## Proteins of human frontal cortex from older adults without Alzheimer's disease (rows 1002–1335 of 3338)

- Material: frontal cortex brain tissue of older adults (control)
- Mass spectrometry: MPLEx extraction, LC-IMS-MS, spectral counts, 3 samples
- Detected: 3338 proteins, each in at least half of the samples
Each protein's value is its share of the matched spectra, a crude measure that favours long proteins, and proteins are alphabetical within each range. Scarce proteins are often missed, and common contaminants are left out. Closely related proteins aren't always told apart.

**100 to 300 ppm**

- ABI1
- ACADM
- ACADSB
- ACSS1
- ADGRL3
- AFDN
- AHCYL2
- AKR1B1
- ANKS1B
- ANP32A
- AP1M1
- APOO
- ARF5
- ARF6
- ARFGEF2
- ARFGEF3
- ARHGAP35
- ARHGAP44
- ARRB1
- ASNA_HUMAN
- ASRGL1
- ASS1
- ATAD3A
- ATCAY
- ATP5PF
- ATP6V0C
- BLVRA
- BRSK2
- C4A/C4B
- CA4
- CAB39
- CALB1
- CAMK1D
- CAMKK1
- CAMKK2
- CAMSAP3
- CAPG
- CAST
- CD47
- CD9
- CDC37
- CDH13
- CELF2
- CEND1
- CHCHD3
- CISD1
- CIT
- CKM
- CLTA
- CMAS
- COL6A1
- COPB1
- COPB2
- COPE
- COPS3
- COX6C
- CPE
- CPLX1
- CPLX2
- CRAT
- CRBN
- CSDE1
- CST3
- CUL2
- CUTA
- CYFIP1
- DBI
- DDT
- DDX3X
- DDX5
- DDX6
- DLG1
- DNAJB4
- DNAJC11
- DNAJC5
- DOC2A
- DPP7
- DUSP3
- DYNC1I2
- DYNLL1
- EEF1D
- EFHD2
- EHD1
- EIF4A1
- ELAVL1
- ELAVL2
- ENPP6
- ERMN
- ERO1A
- ERP44
- EVL
- EXOC1
- EXOC4
- FABP7
- FAHD1
- FAHD2A
- FARP1
- FBXL16
- FDXR
- FECH
- FKBP1A
- FKBP3
- FSD1
- FTL
- GALK1
- GAMT
- GATD1
- Guanine nucleotide-binding protein subunit beta-5 (GBB5_HUMAN)
- GCDH
- GGA3
- GMPS
- GPS1
- GPX4
- GSK3A
- GSK3B
- GUCY1A2
- GUK1
- HAPLN2
- HGS
- HMGB1
- HNRNPDL
- HNRNPH1
- HNRNPH3
- HNRNPUL2
- HPCAL1
- HSD17B12
- HSDL2
- IARS1
- IGHG4
- IGLC2/IGLC3
- ILF2
- Acetolactate synthase-like protein (ILVBL_HUMAN)
- IMPA1
- INPP4A
- IQSEC2
- IVD
- KCTD12
- KIAA1549L
- KIF5B
- KPNA6
- LARP1
- LASP1
- LGALSL
- LGI1
- LHPP
- LIMCH1
- LINGO1
- LRRC57
- MAGI2
- MAOA
- MAP2K2
- MAPRE1
- MARS1
- MAT2A
- MCCC2
- MFF
- MFN2
- MLF2
- MMS19
- MOG
- MRAS
- MRPL12
- MTAP
- MTCH2
- MTFR1L
- MTMR2
- MVP
- MYH14
- MYL6
- NAE1
- NAMPT
- NCOA7
- NDUFA11
- NDUFA13
- NDUFA4
- NDUFA5
- NDUFAB1
- NDUFB7
- NDUFB8
- NDUFS7
- NECAB1
- NECAP1
- NME1
- NONO
- NRBP1
- NT5DC3
- NUCB1
- NUDT3
- OGA
- OGN
- OLFM1
- OPTN
- OSBP
- PACS1
- PAFAH1B3
- PAK3
- PCYT2
- PDCD6
- PDE1B
- PDHX
- PEX5L
- PFAS
- PGRMC1
- PHACTR1
- PHYHIPL
- PLPBP
- PMPCA
- PMPCB
- POR
- PPA2
- PPIF
- PPM1F
- PPP1CA
- PPP1CC
- PPP1R21
- PPP1R9B
- PPP2R5C
- PPP6R2
- PRKAR1A
- PRKDC
- PRKRA
- PRODH
- PRPF8
- PRRT2
- PSIP1
- PSMA3
- PSMA6
- PSMB1
- PSMB3
- PSMC2
- PSMD6
- PSMD7
- PSME1
- PSME2
- PSPC1
- PTBP2
- PTGDS
- PTGES3
- PTGR2
- PTPN23
- PTPRD
- PTPRN
- RAB11B
- RAB18
- RAB35
- RAB3C
- RAB3GAP2
- RAB5A
- RAB6B
- RABL6
- RALA
- RAP1GAP2
- RASGRF2
- RCN1
- RGS6
- RGS7
- RIMBP2
- RMDN3
- ROGDI
- RPL4
- RPL6
- RPL7
- RPLP2
- RPN2
- RPS2
- RPS4X
- RPS5
- SARS2
- SCFD1
- SCG3
- SCG5
- SCO1
- SEC14L2
- SEC22B
- SEMA4D
- SFXN5
- SGTA
- SGTB
- SHANK2
- SLC12A2
- SLC1A4
- SLC2A3
- SLC44A1
- SLC6A17
- SNX12
- SNX3
- SNX4
- SORBS1
- SORBS2
- Spartin (SPG20_HUMAN)
- SRGAP3
- STK24/STK25
- STK39
- STOM
- STRN
- SUB1
- SULT4A1
- SYNE1
- SYNGR3
- SYT12
- SYT7
- TBC1D24
- THY1
- TIMM44
- TIPRL
- TMEM30A
- TMOD1
- TNPO2
- TOLLIP
- TRIO
- TSN
- TTC7B
- TTR
- TUBA8
- TUBB6
- TXN
- TXN2
- TXNRD2
- U2AF2
- UBA3
- UBA5
- UBE2D3
- UBE2V1
- UCHL5
- Ribonuclease UK114 (UK114_HUMAN)
- UQCRB
- VAC14
- VAPB
- VPS26B
- VPS45
- VPS4A
- VPS51
- VPS52
- WASF3